## NDUFAB1 (Acyl carrier protein) in Gallus gallus [E1C4C0]

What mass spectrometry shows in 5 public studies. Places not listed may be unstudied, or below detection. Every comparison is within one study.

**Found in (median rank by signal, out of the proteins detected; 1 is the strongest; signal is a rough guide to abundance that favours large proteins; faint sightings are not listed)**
midbrain  no. 700 of 5800 (1 study)
liver  no. 850 of 5300 (1 study)
breast muscle  no. 460 of 1300 (1 study)
brain  no. 1900 of 6300 (1 study)
DT40 cells  no. 2600 of 4100 (1 study)